## NLRX1 NLR family member X1 in Equus caballus

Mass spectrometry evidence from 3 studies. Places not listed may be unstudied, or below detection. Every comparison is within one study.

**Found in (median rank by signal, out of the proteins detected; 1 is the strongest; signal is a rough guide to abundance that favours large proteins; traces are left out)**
  left ventricle	#760 of 4500 (1 study)
  right ventricle	#820 of 4600 (1 study)
  right atrium	#950 of 4800 (1 study)
  left atrium	#1400 of 3100 (3 studies, 900 to 2100)